Voltage-dependent calcium channel subunit alpha-2/delta-1 (CACNA2D1), Macaca mulatta

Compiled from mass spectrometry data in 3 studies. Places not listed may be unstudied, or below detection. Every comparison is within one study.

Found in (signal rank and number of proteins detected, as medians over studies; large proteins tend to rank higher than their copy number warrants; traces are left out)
• femoral artery | rank 390 of 3500 (1 study)
• frontal pole | rank 650 of 6000 (1 study)
• superior temporal gyrus | rank 690 of 6000 (1 study)
• supramarginal gyrus | rank 810 of 6200 (1 study)
• hypothalamus | rank 810 of 6100 (1 study)
• aortic arch | rank 750 of 4800 (1 study)
• hippocampus | rank 870 of 5800 (1 study)
• cerebrospinal fluid | rank 320 of 750 (1 study)
• skeletal muscle | rank 580 of 2000 (1 study)
• seminal plasma | rank 560 of 1600 (1 study)
• carotid artery | rank 940 of 4500 (1 study)
• uterus | rank 1100 of 4800 (1 study)
• femoral vein | rank 980 of 3300 (1 study)
• ovary | rank 1300 of 4400 (1 study)
• fallopian tube | rank 1600 of 6400 (1 study)
• adrenal gland | rank 2100 of 7100 (1 study)
• lung | rank 2000 of 6200 (1 study)
• cecum | rank 2100 of 6500 (1 study)
• facial skin | rank 1600 of 3400 (1 study)
• heart | rank 1700 of 3300 (1 study)
• skin of back | rank 2200 of 5300 (1 study)
• duodenum | rank 2400 of 5900 (1 study)
• stomach | rank 2700 of 6600 (1 study)
• spleen | rank 2700 of 6400 (1 study)
• ileocecum | rank 2600 of 5300 (1 study)
• kidney | rank 2800 of 5900 (1 study)
• thyroid gland | rank 2700 of 5000 (1 study)

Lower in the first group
• frontal pole of the brain of female rhesus macaques | elderly (23-27 years) vs juvenile (3 years) | 1.6× (n=4)